NOSIP (Nitric oxide synthase-interacting protein), Homo sapiens (entries 1 to 254 of 764)

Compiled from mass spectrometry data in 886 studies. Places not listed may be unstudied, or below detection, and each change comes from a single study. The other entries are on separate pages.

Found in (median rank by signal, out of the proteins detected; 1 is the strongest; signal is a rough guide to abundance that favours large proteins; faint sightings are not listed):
  IGROV1 cells [rank 400 of 5200 (1 study)]
  ES-2 cells [rank 460 of 4800 (1 study)]
  myotubes [rank 470 of 4800 (1 study)]
  CaOV3 cells [rank 550 of 5000 (1 study)]
  OVCAR-8 cells [rank 760 of 6000 (3 studies, 690 to 1600)]
  MD55A3 cells [rank 880 of 7700 (1 study)]
  HMC3 cells [rank 930 of 8100 (2 studies, 490 to 1400)]
  JHOC-5 cells [rank 870 of 6900 (2 studies, 240 to 1500)]
  Flp-In 293 cells [rank 940 of 7700 (1 study)]
  ALL-SIL cells [rank 630 of 3300 (1 study)]
  OVSAHO cells [rank 840 of 5000 (1 study)]
  HUVEC-CS cells [rank 920 of 5900 (1 study)]
  CD4+ T cells [rank 1100 of 7700 (3 studies, 950 to 3100)]
  TIG-3 cells [rank 990 of 6700 (1 study)]
  NIH:OVCAR-3 cells [rank 890 of 4900 (1 study)]
  Flp-In T-REx 293 cells [rank 1200 of 8300 (1 study)]
  iPSC-derived neural stem cells (Homo sapiens with Zika virus) [rank 500 of 1500 (1 study)]
  colon cancer cells [rank 1100 of 6100 (1 study)]
  JeKo-1 cells [rank 1100 of 5500 (1 study)]
  Caki-2 cells [rank 820 of 3300 (1 study)]
  Merkel cell carcinoma xenograft tumor (Homo sapiens with Mus musculus) [rank 1500 of 11000 (1 study)]
  JJN-3 cells [rank 1300 of 8400 (1 study)]
  naive T cells [rank 1100 of 5400 (1 study)]
  SK-OV-3 cells [rank 920 of 3900 (5 studies, 500 to 1600)]
  OSU-CLL cells [rank 430 of 840 (1 study)]
  hematopoietic stem cells [rank 890 of 3500 (1 study)]
  KM12L4a cells [rank 1100 of 5600 (1 study)]
  HEK293 Flp-In cells [rank 1400 of 8400 (1 study)]
  A431 cells [rank 1200 of 6200 (4 studies, 720 to 1600)]
  SKOV3-IP1 cells [rank 1200 of 6300 (1 study)]
  embryoid bodies [rank 1300 of 7200 (1 study)]
  RCC4 cells [rank 1200 of 6300 (1 study)]
  memory T cells [rank 1200 of 5500 (1 study)]
  HEK293A cells [rank 1000 of 4400 (1 study)]
  conventional CD4+ T cells [rank 860 of 3000 (1 study)]
  pancreatic cancer cell lines [rank 950 of 3500 (1 study)]
  HPB-ALL cells [rank 930 of 3200 (1 study)]
  1321N1 cells [rank 1700 of 11000 (1 study)]
  prostate cancer cells [rank 1400 of 7100 (3 studies, 690 to 3800)]
  BxPC-3 cells [rank 990 of 3300 (3 studies, 990 to 1200)]
  U1 cells (Homo sapiens with Human immunodeficiency virus 1) [rank 1400 of 6400 (1 study)]
  SW480 cells [rank 1400 of 6900 (7 studies, 880 to 3000)]
  UT-7 cells [rank 1300 of 5900 (1 study)]
  naive pluripotent stem cells [rank 1100 of 4300 (1 study)]
  SK-MEL-147 cells [rank 1600 of 8000 (1 study)]
  BLM cells [rank 1600 of 7700 (1 study)]
  KARPAS-45 cells [rank 1000 of 3400 (1 study)]
  CD4+CCR6+ T cells [rank 1300 of 5000 (1 study)]
  pancreatic ductal adenocarcinoma cells [rank 680 of 1400 (1 study)]
  A375R cells [rank 1400 of 5600 (1 study)]
  A431/CCKBR cells [rank 1100 of 3500 (1 study)]
  NLF cells [rank 1100 of 3600 (1 study)]
  umbilical cord blood [rank 860 of 2200 (1 study)]
  iPSC-derived endothelial cells [rank 1500 of 6700 (1 study)]
  mammary epithelial and breast cancer cell lines [rank 1200 of 4300 (1 study)]
  SW1990 cells [rank 1500 of 7000 (1 study)]
  N/TERT keratinocytes [rank 1300 of 4700 (1 study)]
  HT-29 cells [rank 1600 of 7500 (5 studies, 750 to 2400)]
  A1847 cells [rank 1200 of 4400 (1 study)]
  293T cells (Homo sapiens with Severe acute respiratory syndrome coronavirus 2) [rank 1600 of 7600 (1 study)]
  NCI-H660 cells [rank 1800 of 9500 (1 study)]
  HL-60 cells [rank 1400 of 5500 (4 studies, 990 to 2200)]
  low-grade serous ovarian carcinoma cell lines [rank 1400 of 5500 (1 study)]
  LM3 cells [rank 1400 of 5300 (1 study)]
  HCT116 cells [rank 1400 of 5300 (33 studies, middle half 1200 to 1700)]
  NCM460 cells [rank 710 of 1300 (1 study)]
  P12-ICHIKAWA cells [rank 1100 of 3300 (1 study)]
  SaOS-2 cells [rank 1600 of 7000 (1 study)]
  AGS cells [rank 1400 of 5300 (3 studies, 870 to 2000)]
  HPAC cells [rank 1300 of 4300 (2 studies, 1200 to 1400)]
  1BR3-hTERT cells [rank 1700 of 7400 (1 study)]
  LUHMES cells [rank 1400 of 4700 (2 studies, 1300 to 1400)]
  SUM159PT cells [rank 1500 of 5600 (5 studies, 920 to 2200)]
  NCI-H929 cells [rank 1800 of 8500 (1 study)]
  CD3+ T cells [rank 1100 of 3100 (1 study)]
  RKO cells [rank 1500 of 5900 (7 studies, 1100 to 4000)]
  PEER cells [rank 1200 of 3400 (1 study)]
  SNU-C5 cells (Homo sapiens with Escherichia coli) [rank 1900 of 9100 (1 study)]
  PSN1 cells [rank 1900 of 8900 (1 study)]
  U937 cells [rank 1500 of 5400 (6 studies, 880 to 2000)]
  A549 cells (Homo sapiens with Simian adenovirus Y25 with Severe acute respiratory syndrome coronavirus 2) [rank 1600 of 6400 (1 study)]
  SNU-C5 cells [rank 1800 of 8000 (1 study)]
  SK-MEL-28 cells [rank 2100 of 11000 (1 study)]
  MEL202 R625G-DEG cells [rank 1800 of 7900 (1 study)]
  KG-1a cells [rank 1600 of 6000 (1 study)]
  KURAMOCHI cells [rank 1500 of 5100 (1 study)]
  T-ALL cells [rank 1400 of 4800 (2 studies, 1200 to 1700)]
  Huh7 cells [rank 1800 of 7400 (9 studies, middle half 1600 to 2300)]
  Patu-T cells [rank 1100 of 2800 (1 study)]
  ECRF24 cells [rank 1200 of 3300 (1 study)]
  RS4;11 cells [rank 1600 of 5800 (1 study)]
  A549 cells (Homo sapiens with Influenza B virus) [rank 1500 of 5300 (1 study)]
  MDA-MB-415 cells [rank 1300 of 4000 (1 study)]
  endothelial cells [rank 1400 of 4300 (1 study)]
  coronary artery endothelial cells [rank 1500 of 4700 (3 studies, 1400 to 2100)]
  MFM223 and MDA-MB-231 cells [rank 1800 of 6900 (1 study)]
  MDA-MB-468 cells [rank 1600 of 5600 (5 studies, 1500 to 2000)]
  KM12 cells [rank 1600 of 5500 (2 studies, 1100 to 2100)]
  AC16 cells [rank 1700 of 6500 (2 studies, 1300 to 2100)]
  KMS-34 cells [rank 1500 of 4700 (1 study)]
  MV4-11 cells [rank 1700 of 6300 (6 studies, 1300 to 2300)]
  Panc 10.05 cells [rank 1600 of 5500 (1 study)]
  SK-BR-3 cells [rank 1600 of 5600 (3 studies, 700 to 2000)]
  MM6 cells [rank 1700 of 5900 (1 study)]
  embryonic stem cells [rank 1800 of 7100 (6 studies, 1800 to 2700)]
  T-REx-293 cells [rank 1800 of 7100 (2 studies, 1700 to 2000)]
  Mono-Mac-6 cells [rank 1700 of 6000 (1 study)]
  NCI-H1568 cells [rank 1900 of 7200 (1 study)]
  AMO-1 cells [rank 1400 of 3900 (2 studies, 570 to 2200)]
  LPS141 cells [rank 1800 of 6600 (1 study)]
  colon organoids [rank 1900 of 7500 (1 study)]
  fibroblasts (Homo sapiens with Murine respirovirus) [rank 1900 of 7300 (1 study)]
  telencephalic organoids [rank 1700 of 5900 (1 study)]
  Ishikawa cells [rank 1800 of 6800 (1 study)]
  lung microvascular endothelial cells [rank 1500 of 4600 (1 study)]
  CD8+ CAR-T cells [rank 1800 of 6400 (1 study)]
  HAP1 cells [rank 1900 of 7100 (11 studies, middle half 1500 to 2600)]
  OECM-1 cells [rank 1800 of 6700 (1 study)]
  PLB-985 cells [rank 1700 of 5900 (1 study)]
  QBI-293 cells [rank 1900 of 7000 (1 study)]
  A375 cells [rank 1700 of 6000 (12 studies, middle half 1300 to 1900)]
  MEG-01 cells [rank 1900 of 7300 (2 studies, 1200 to 2700)]
  RD cells [rank 2000 of 7700 (2 studies, 1900 to 2100)]
  aortic smooth muscle cells [rank 1700 of 5300 (1 study)]
  SK-MEL-239 cells [rank 1600 of 4700 (1 study)]
  bladder cancer cell lines [rank 1600 of 4900 (1 study)]
  EOL-1 cells [rank 1800 of 5900 (1 study)]
  SK-N-BE(2)-C cells [rank 1600 of 4700 (1 study)]
  ovarian clear cell carcinoma cells [rank 1800 of 6100 (1 study)]
  LNCaP AI cells [rank 1900 of 6700 (1 study)]
  T24 cells [rank 1800 of 5700 (3 studies, 1300 to 2400)]
  NCI-H292 cells [rank 1800 of 6000 (1 study)]
  SET-2 cells [rank 1800 of 5900 (1 study)]
  colorectal cancer organoids [rank 1800 of 6200 (3 studies, 1400 to 2300)]
  K562 cells [rank 1800 of 5900 (21 studies, middle half 1300 to 2300)]
  SUP-T1 cells [rank 1200 of 2700 (2 studies, 1100 to 1300)]
  U2OS cells [rank 1700 of 5200 (18 studies, middle half 1400 to 2100)]
  OCI-AML5 cells [rank 1800 of 5900 (1 study)]
  LOUCY cells [rank 1400 of 3600 (1 study)]
  OE19 cells [rank 1300 of 3200 (1 study)]
  SK-MEL-2 cells [rank 1900 of 6600 (1 study)]
  H1688 cells [rank 1100 of 2200 (1 study)]
  CCRF-CEM cells [rank 1400 of 3600 (1 study)]
  giant cell tumor of bone cells [rank 2000 of 7000 (1 study)]
  KG-1 cells [rank 1800 of 6000 (1 study)]
  ACHN cells [rank 1400 of 3400 (1 study)]
  A673 cells [rank 1800 of 5900 (2 studies, 1600 to 2100)]
  A549-ACE2 cells [rank 1800 of 5700 (3 studies, 1700 to 2700)]
  regulatory T cells [rank 1300 of 3100 (1 study)]
  DAOY cells [rank 1800 of 5900 (2 studies, 1500 to 2100)]
  NBL-S cells [rank 1500 of 3900 (1 study)]
  induced pluripotent stem cells [rank 2000 of 7300 (18 studies, middle half 1300 to 2300)]
  293T cells [rank 1800 of 5400 (2 studies, 1600 to 1900)]
  cancer cell lines [rank 2000 of 6900 (2 studies, 1800 to 2200)]
  ChiPS4 cells [rank 1500 of 3900 (1 study)]
  cardiac organoids [rank 2000 of 6600 (1 study)]
  SCC13 cells [rank 1600 of 4400 (1 study)]
  MDA-MB-231-LM2 cells [rank 1800 of 5600 (1 study)]
  BeWo b30 cells [rank 1500 of 4000 (1 study)]
  HFFF-TERT fibroblasts (Homo sapiens with Vaccinia virus) [rank 2000 of 6900 (2 studies, 1800 to 2200)]
  pancreatic duct-like organoids [rank 1800 of 5200 (2 studies, 990 to 2500)]
  HCA2 fibroblasts [rank 1100 of 2000 (1 study)]
  EBC-1 cells [rank 1700 of 5000 (2 studies, 1300 to 2200)]
  SiHa cells (Homo sapiens with Human papillomavirus type 16) [rank 1500 of 3900 (1 study)]
  trophectoderm-like cells [rank 2300 of 8600 (1 study)]
  SD-1 cells [rank 1900 of 5700 (1 study)]
  OV81.2 cells [rank 2100 of 7200 (1 study)]
  NCH82 cells [rank 1300 of 2600 (1 study)]
  colorectal tumor [rank 2200 of 8000 (2 studies, 1200 to 3300)]
  double-positive cells [rank 1900 of 5800 (1 study)]
  Hep3B2.1-7 cells [rank 2000 of 6600 (1 study)]
  neurons [rank 1900 of 5800 (1 study)]
  MOLM-13 cells [rank 1800 of 4800 (4 studies, 640 to 2300)]
  stem cell-derived islets [rank 1700 of 4700 (1 study)]
  Huh1 cells [rank 1900 of 5900 (2 studies, 1300 to 2600)]
  neural progenitor cells [rank 2200 of 7300 (3 studies, 1900 to 2800)]
  NB4 cells [rank 2000 of 6000 (1 study)]
  BJ-5ta cells [rank 2000 of 6400 (1 study)]
  OKF6/TERT1 cells [rank 1600 of 4100 (1 study)]
  HEK293 cells [rank 2000 of 6100 (43 studies, middle half 1600 to 2400)]
  RERF-LC-KJ cells [rank 1500 of 3300 (1 study)]
  HaCaT cells [rank 1900 of 5800 (5 studies, 1600 to 3400)]
  HT-1080 cells [rank 1800 of 5000 (5 studies, 1400 to 2600)]
  HFFF-TERT fibroblasts [rank 2100 of 6900 (2 studies, 1800 to 2500)]
  mesenchymal stem cells [rank 2200 of 6900 (2 studies, 2100 to 2200)]
  A549 cells (Homo sapiens with Severe acute respiratory syndrome coronavirus 2) [rank 1800 of 4500 (3 studies, 1500 to 2700)]
  iPSC-derived macrophages [rank 2500 of 9100 (1 study)]
  PeTa cells [rank 1600 of 3700 (1 study)]
  cultured cancer cells [rank 2400 of 8300 (1 study)]
  PC-3 cells [rank 2100 of 6600 (8 studies, middle half 1700 to 2700)]
  CD8+ T cells [rank 1300 of 2400 (2 studies, 1200 to 1400)]
  HFFF2 cells (Homo sapiens with Human betaherpesvirus 5) [rank 2200 of 6800 (1 study)]
  brain endothelial cells [rank 2400 of 8500 (1 study)]
  aortic endothelial cells [rank 2500 of 8600 (1 study)]
  RC-K8 cells [rank 2300 of 7800 (1 study)]
  A2780 cells [rank 2300 of 7300 (3 studies, 1100 to 3500)]
  HEL92.1.7 cells [rank 2000 of 5800 (1 study)]
  A549 cells [rank 2100 of 6300 (26 studies, middle half 1800 to 2800)]
  Ramos cells [rank 2000 of 5500 (4 studies, 1300 to 3200)]
  ML-2 cells [rank 2000 of 5800 (1 study)]
  PL-21 cells [rank 2000 of 5700 (1 study)]
  TT cells [rank 2400 of 8100 (1 study)]
  HEK293T cells [rank 2000 of 5600 (40 studies, middle half 1300 to 2400)]
  KM12C cells [rank 2200 of 6800 (1 study)]
  OCI-AML2 cells [rank 2000 of 5200 (2 studies)]
  dental pulp stem cells [rank 1800 of 4400 (1 study)]
  MOLT-16 cells [rank 1600 of 3400 (1 study)]
  Ewing sarcoma cells [rank 2300 of 7300 (1 study)]
  Caki-1 cells [rank 1600 of 3400 (1 study)]
  internal thoracic artery endothelial cells [rank 1500 of 3000 (1 study)]
  BEAS-2B cells [rank 2000 of 5100 (2 studies, 1100 to 2800)]
  U251 cells [rank 2200 of 6600 (2 studies, 1400 to 3000)]
  SW620 cells [rank 2200 of 6700 (4 studies, 1600 to 3100)]
  WaGa cells (Homo sapiens with Merkel cell polyomavirus) [rank 1800 of 4200 (1 study)]
  MO3.13 cells [rank 1500 of 3200 (1 study)]
  luminal progenitor cells [rank 2100 of 5800 (1 study)]
  SeAx cells [rank 1600 of 3500 (1 study)]
  AsPC-1 cells [rank 2000 of 5300 (2 studies, 1800 to 2200)]
  Jurkat cells [rank 2100 of 5900 (18 studies, middle half 1700 to 2800)]
  RMG-1 cells [rank 1400 of 2500 (1 study)]
  lymphoma cell lines [rank 2600 of 9100 (1 study)]
  HMy2.C1R cells [rank 2400 of 7700 (1 study)]
  lung endothelial cells [rank 2500 of 8500 (1 study)]
  MelJuSo cells [rank 2300 of 6700 (1 study)]
  OPM-2 cells [rank 2500 of 8100 (1 study)]
  pericytes (Homo sapiens with Human immunodeficiency virus 1 with Severe acute respiratory syndrome coronavirus 2) [rank 2200 of 6500 (1 study)]
  hTERT RPE-1 cells [rank 2300 of 7100 (3 studies, 2000 to 3300)]
  CHME3 cells [rank 1700 of 3800 (1 study)]
  WPMY-1 cells [rank 1500 of 3100 (1 study)]
  HSB-2 cells [rank 1600 of 3300 (1 study)]
  HLE-B3 cells [rank 1900 of 4600 (1 study)]
  foreskin fibroblasts [rank 2400 of 7200 (1 study)]
  T cells [rank 1800 of 4200 (6 studies, 780 to 2800)]
  Hs 766T cells [rank 1500 of 2700 (1 study)]
  SUIT-2 cells [rank 1400 of 2500 (1 study)]
  A549-ACE2 cells (Homo sapiens with Severe acute respiratory syndrome coronavirus 2) [rank 2100 of 5700 (3 studies, 1700 to 2800)]
  spleen [rank 1600 of 3200 (1 study)]
  LS174T cells [rank 1900 of 4700 (2 studies, 1500 to 2400)]
  pericytes (Homo sapiens with Severe acute respiratory syndrome coronavirus 2) [rank 2300 of 6500 (1 study)]
  cervical squamous cell carcinoma cells [rank 2300 of 6300 (1 study)]
  MIA PaCa-2 cells [rank 2200 of 6100 (9 studies, middle half 1700 to 2300)]
  Panc-1 cells [rank 2300 of 6600 (5 studies, 1800 to 3900)]
  gastric cancer cell lines [rank 2500 of 7500 (1 study)]
  RPMI-8226 cells [rank 2200 of 6200 (2 studies, 1800 to 2600)]
  HPDE cells [rank 1400 of 2500 (1 study)]
  Kasumi-1 cells [rank 1900 of 4500 (3 studies, 1200 to 2500)]
  neural stem cells [rank 2600 of 8400 (2 studies, 1300 to 3900)]
  NCI-H2030 cells [rank 2100 of 5600 (2 studies, 1700 to 2500)]
  RPE1 cells [rank 1900 of 4600 (3 studies, 1800 to 2200)]
  iPSC-derived microglia [rank 2300 of 6500 (1 study)]
  NT2-D1 cells [rank 2000 of 4800 (1 study)]
  HBEC3-KT cells [rank 2000 of 4600 (1 study)]
  peripheral blood mononuclear cells [rank 2200 of 6100 (4 studies, 2100 to 2600)]
  A549-hACE2 cells [rank 2400 of 6700 (1 study)]